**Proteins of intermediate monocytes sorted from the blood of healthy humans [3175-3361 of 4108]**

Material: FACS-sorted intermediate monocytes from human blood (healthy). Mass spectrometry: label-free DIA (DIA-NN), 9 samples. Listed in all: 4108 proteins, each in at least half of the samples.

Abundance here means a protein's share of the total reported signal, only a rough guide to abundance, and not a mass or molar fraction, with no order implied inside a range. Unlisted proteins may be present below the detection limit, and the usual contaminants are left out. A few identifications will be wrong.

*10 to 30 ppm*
ACOX1 (Peroxisomal acyl-coenzyme A oxidase 1) [Q15067]
ADGRE3 (Adhesion G protein-coupled receptor E3) [Q9BY15]
AGO2 (Protein argonaute-2) [Q9UKV8]
AKAP8 (A-kinase anchor protein 8) [O43823]
AKT2 (RAC-beta serine/threonine-protein kinase) [P31751]
ALOX12 (Polyunsaturated fatty acid lipoxygenase ALOX12) [P18054]
ANAPC4 (Anaphase-promoting complex subunit 4) [Q9UJX5]
ANKRD17/ANKHD1 (Ankyrin repeat domain-containing protein 17) [O75179]
AP3S1 (AP-3 complex subunit sigma-1) [Q92572]
ASMTL (Probable bifunctional dTTP/UTP pyrophosphatase/methyltransferase protein) [O95671]
ATP11A (Phospholipid-transporting ATPase IH) [P98196]
ATP5IF1 (ATPase inhibitor, mitochondrial) [Q9UII2]
ATRX (Transcriptional regulator ATRX) [P46100]
AUP1 (Lipid droplet-regulating VLDL assembly factor AUP1) [Q9Y679]
BAG5 (BAG family molecular chaperone regulator 5) [Q9UL15]
BAZ2A (Bromodomain adjacent to zinc finger domain protein 2A) [Q9UIF9]
BCS1L (Mitochondrial chaperone BCS1) [Q9Y276]
BOP1 (Ribosome biogenesis protein BOP1) [Q14137]
BPGM (Bisphosphoglycerate mutase) [P07738]
C1QTNF3 (Complement C1q tumor necrosis factor-related protein 3) [Q9BXJ4]
CACTIN (Splicing factor Cactin) [Q8WUQ7]
CAMK2D (Calcium/calmodulin-dependent protein kinase type II subunit delta) [Q13557]
CARHSP1 (Calcium-regulated heat-stable protein 1) [Q9Y2V2]
CARS2 (Probable cysteine--tRNA ligase, mitochondrial) [Q9HA77]
CBLB (E3 ubiquitin-protein ligase CBL-B) [Q13191]
CCDC102B (Coiled-coil domain-containing protein 102B) [Q68D86]
CD46 (Membrane cofactor protein) [P15529]
CDK6 (Cyclin-dependent kinase 6) [Q00534]
CEMIP2 (Cell surface hyaluronidase CEMIP2) [Q9UHN6]
CMPK2 (UMP-CMP kinase 2, mitochondrial) [Q5EBM0]
COL6A3 (Collagen alpha-3(VI) chain) [P12111]
CRAT (Carnitine O-acetyltransferase) [P43155]
CRBN (Protein cereblon) [Q96SW2]
CSNK2B (Casein kinase II subunit beta) [P67870]
CTSL (Procathepsin L) [P07711]
DCPS (m7GpppX diphosphatase) [Q96C86]
DCUN1D1 (DCN1-like protein 1) [Q96GG9]
DGLUCY (D-glutamate cyclase, mitochondrial) [Q7Z3D6]
DHX36 (ATP-dependent DNA/RNA helicase DHX36) [Q9H2U1]
DNAJC2 (DnaJ homolog subfamily C member 2) [Q99543]
DPP9 (Dipeptidyl peptidase 9) [Q86TI2]
DUT (Deoxyuridine 5'-triphosphate nucleotidohydrolase, mitochondrial) [P33316]
EGLN1 (Egl nine homolog 1) [Q9GZT9]
EI24 (Etoposide-induced protein 2.4 homolog) [O14681]
ELAC2 (Zinc phosphodiesterase ELAC protein 2) [Q9BQ52]
ELOA (Elongin-A) [Q14241]
EP300/CREBBP (Histone acetyltransferase p300) [Q09472]
EXOC5 (Exocyst complex component 5) [O00471]
FAM76B (Protein FAM76B) [Q5HYJ3]
FBXO22 (F-box only protein 22) [Q8NEZ5]
FRYL (Protein furry homolog-like) [O94915]
GALNT7 (N-acetylgalactosaminyltransferase 7) [Q86SF2]
GDAP2 (Ganglioside-induced differentiation-associated protein 2) [Q9NXN4]
GDPD3 (Lysophospholipase D GDPD3) [Q7L5L3]
GLRX (Glutaredoxin-1) [P35754]
GPCPD1 (Glycerophosphocholine phosphodiesterase GPCPD1) [Q9NPB8]
GRK3 (G protein-coupled receptor kinase 3) [P35626]
GTF3C5 (General transcription factor 3C polypeptide 5) [Q9Y5Q8]
HEATR3 (HEAT repeat-containing protein 3) [Q7Z4Q2]
HECTD3 (E3 ubiquitin-protein ligase HECTD3) [Q5T447]
HGSNAT (Heparan-alpha-glucosaminide N-acetyltransferase) [Q68CP4]
HIBADH (3-hydroxyisobutyrate dehydrogenase, mitochondrial) [P31937]
HIDE1 (Protein HIDE1) [A8MVS5]
HNRNPLL (Heterogeneous nuclear ribonucleoprotein L-like) [Q8WVV9]
HS1BP3 (HCLS1-binding protein 3) [Q53T59]
INF2 (Inverted formin-2) [Q27J81]
ITCH (E3 ubiquitin-protein ligase Itchy homolog) [Q96J02]
ITPRIP (Inositol 1,4,5-trisphosphate receptor-interacting protein) [Q8IWB1]
JCHAIN (Immunoglobulin J chain) [P01591]
KPNA4 (Importin subunit alpha-3) [O00629]
KRI1 (Protein KRI1 homolog) [Q8N9T8]
LAS1L (Ribosomal biogenesis protein LAS1L) [Q9Y4W2]
LRRC57 (Leucine-rich repeat-containing protein 57) [Q8N9N7]
LSM3 (U6 snRNA-associated Sm-like protein LSm3) [P62310]
MAP3K5 (Mitogen-activated protein kinase kinase kinase 5) [Q99683]
MCM5 (DNA replication licensing factor MCM5) [P33992]
MLYCD (Malonyl-CoA decarboxylase, mitochondrial) [O95822]
MPHOSPH8 (M-phase phosphoprotein 8) [Q99549]
MRI1 (Methylthioribose-1-phosphate isomerase) [Q9BV20]
MRPL19 (Large ribosomal subunit protein bL19m) [P49406]
MRPL21 (Large ribosomal subunit protein bL21m) [Q7Z2W9]
MRPL44 (Large ribosomal subunit protein mL44) [Q9H9J2]
MRPS14 (Small ribosomal subunit protein uS14m) [O60783]
MRPS22 (Small ribosomal subunit protein mS22) [P82650]
MT-CYB (Cytochrome b) [P00156]
MTHFS (5-formyltetrahydrofolate cyclo-ligase) [P49914]
NAXE (NAD(P)H-hydrate epimerase) [Q8NCW5]
NDUFA2 (NADH dehydrogenase [ubiquinone] 1 alpha subcomplex subunit 2) [O43678]
NDUFA7 (NADH dehydrogenase [ubiquinone] 1 alpha subcomplex subunit 7) [O95182]
NDUFB4 (NADH dehydrogenase [ubiquinone] 1 beta subcomplex subunit 4) [O95168]
NOC2L (Nucleolar complex protein 2 homolog) [Q9Y3T9]
NOP16 (Nucleolar protein 16) [Q9Y3C1]
NUBP1 (Cytosolic Fe-S cluster assembly factor NUBP1) [P53384]
NUBP2 (Cytosolic Fe-S cluster assembly factor NUBP2) [Q9Y5Y2]
NUDCD1 (NudC domain-containing protein 1) [Q96RS6]
NUDT19 (Acyl-coenzyme A diphosphatase NUDT19) [A8MXV4]
NUDT2 (Bis(5'-nucleosyl)-tetraphosphatase [asymmetrical]) [P50583]
NUP107 (Nuclear pore complex protein Nup107) [P57740]
NUP43 (Nucleoporin Nup43) [Q8NFH3]
NUP54 (Nucleoporin p54) [Q7Z3B4]
OCIAD1 (OCIA domain-containing protein 1) [Q9NX40]
ODR4 (Protein odr-4 homolog) [Q5SWX8]
OGFRL1 (Opioid growth factor receptor-like protein 1) [Q5TC84]
OGT (UDP-N-acetylglucosamine--peptide N-acetylglucosaminyltransferase 110 kDa subunit) [O15294]
ORMDL3 (ORM1-like protein 3) [Q8N138]
OSBPL9 (Oxysterol-binding protein-related protein 9) [Q96SU4]
OTULIN (Ubiquitin thioesterase otulin) [Q96BN8]
PARN (Poly(A)-specific ribonuclease PARN) [O95453]
PCIF1 (mRNA (2'-O-methyladenosine-N(6)-)-methyltransferase) [Q9H4Z3]
PDCD11 (Protein RRP5 homolog) [Q14690]
PFDN1 (Prefoldin subunit 1) [O60925]
PFKFB2 (6-phosphofructo-2-kinase/fructose-2,6-bisphosphatase 2) [O60825]
PFKM (ATP-dependent 6-phosphofructokinase, muscle type) [P08237]
PHKA2 (Phosphorylase b kinase regulatory subunit alpha, liver isoform) [P46019]
PITPNC1 (Cytoplasmic phosphatidylinositol transfer protein 1) [Q9UKF7]
PNKP (Bifunctional polynucleotide phosphatase/kinase) [Q96T60]
PNPO (Pyridoxine-5'-phosphate oxidase) [Q9NVS9]
POLB (DNA polymerase beta) [P06746]
POLR2C (DNA-directed RNA polymerase II subunit RPB3) [P19387]
PPIL2 (RING-type E3 ubiquitin-protein ligase PPIL2) [Q13356]
PPIL3 (Peptidyl-prolyl cis-trans isomerase-like 3) [Q9H2H8]
PPP1R10 (Serine/threonine-protein phosphatase 1 regulatory subunit 10) [Q96QC0]
PPP2R5E (Serine/threonine-protein phosphatase 2A 56 kDa regulatory subunit epsilon isoform) [Q16537]
PRKRIP1 (PRKR-interacting protein 1) [Q9H875]
PRSS57 (Serine protease 57) [Q6UWY2]
PSME3 (Proteasome activator complex subunit 3) [P61289]
PSTPIP2 (Proline-serine-threonine phosphatase-interacting protein 2) [Q9H939]
PTPN12 (Tyrosine-protein phosphatase non-receptor type 12) [Q05209]
QTRT1 (Queuine tRNA-ribosyltransferase catalytic subunit 1) [Q9BXR0]
RAB12 (Ras-related protein Rab-12) [Q6IQ22]
RAB3GAP2 (Rab3 GTPase-activating protein non-catalytic subunit) [Q9H2M9]
RABGEF1 (Rab5 GDP/GTP exchange factor) [Q9UJ41]
RASA1 (Ras GTPase-activating protein 1) [P20936]
RASA3 (Ras GTPase-activating protein 3) [Q14644]
RASSF5 (Ras association domain-containing protein 5) [Q8WWW0]
RB1CC1 (RB1-inducible coiled-coil protein 1) [Q8TDY2]
RBMXL1 (RNA binding motif protein, X-linked-like-1) [Q96E39]
RFX1 (MHC class II regulatory factor RFX1) [P22670]
RGS14 (Regulator of G-protein signaling 14) [O43566]
RHBDF2 (Inactive rhomboid protein 2) [Q6PJF5]
RHOB (Rho-related GTP-binding protein RhoB) [P62745]
RHOF (Rho-related GTP-binding protein RhoF) [Q9HBH0]
RIC8A (Chaperone Ric-8A) [Q9NPQ8]
RMDN1 (Regulator of microtubule dynamics protein 1) [Q96DB5]
RSF1 (Remodeling and spacing factor 1) [Q96T23]
SBF1 (Myotubularin-related protein 5) [O95248]
SEC24A (Protein transport protein Sec24A) [O95486]
SEPHS1 (Selenide, water dikinase 1) [P49903]
SIDT2 (SID1 transmembrane family member 2) [Q8NBJ9]
SKP1 (S-phase kinase-associated protein 1) [P63208]
SMAD2 (Mothers against decapentaplegic homolog 2) [Q15796]
SMC4 (Structural maintenance of chromosomes protein 4) [Q9NTJ3]
SNF8 (Vacuolar-sorting protein SNF8) [Q96H20]
SNX15 (Sorting nexin-15) [Q9NRS6]
SORL1 (Sortilin-related receptor) [Q92673]
SPRYD4 (SPRY domain-containing protein 4) [Q8WW59]
STOML2 (Stomatin-like protein 2, mitochondrial) [Q9UJZ1]
STX8 (Syntaxin-8) [Q9UNK0]
SVIL (Supervillin) [O95425]
TBC1D10B (TBC1 domain family member 10B) [Q4KMP7]
TBC1D2B (TBC1 domain family member 2B) [Q9UPU7]
TBCD (Tubulin-specific chaperone D) [Q9BTW9]
TBK1 (Serine/threonine-protein kinase TBK1) [Q9UHD2]
TERF2 (Telomeric repeat-binding factor 2) [Q15554]
TMLHE (Trimethyllysine dioxygenase, mitochondrial) [Q9NVH6]
TPK1 (Thiamine pyrophosphokinase 1) [Q9H3S4]
TRAPPC3 (Trafficking protein particle complex subunit 3) [O43617]
TRAPPC8 (Trafficking protein particle complex subunit 8) [Q9Y2L5]
TRIR (Telomerase RNA component interacting RNase) [Q9BQ61]
TRMT61A (tRNA (adenine(58)-N(1))-methyltransferase catalytic subunit TRMT61A) [Q96FX7]
TRNT1 (CCA tRNA nucleotidyltransferase 1, mitochondrial) [Q96Q11]
TUBA8 (Tubulin alpha-8 chain) [Q9NY65]
TUBGCP2 (Gamma-tubulin complex component 2) [Q9BSJ2]
UBAC2 (Ubiquitin-associated domain-containing protein 2) [Q8NBM4]
UBE2J1 (Ubiquitin-conjugating enzyme E2 J1) [Q9Y385]
UBE2R2 (Ubiquitin-conjugating enzyme E2 R2) [Q712K3]
UBE3C (Ubiquitin-protein ligase E3C) [Q15386]
UBQLN2 (Ubiquilin-2) [Q9UHD9]
USP8 (Ubiquitin carboxyl-terminal hydrolase 8) [P40818]
VAPB (Vesicle-associated membrane protein-associated protein B/C) [O95292]
WDR7 (WD repeat-containing protein 7) [Q9Y4E6]
WDR81 (WD repeat-containing protein 81) [Q562E7]
YIF1B (Protein YIF1B) [Q5BJH7]
YME1L1 (ATP-dependent zinc metalloprotease YME1L1) [Q96TA2]
ZC3H13 (Zinc finger CCCH domain-containing protein 13) [Q5T200]
ZC3H14 (Zinc finger CCCH domain-containing protein 14) [Q6PJT7]
ZDHHC20 (Palmitoyltransferase ZDHHC20) [Q5W0Z9]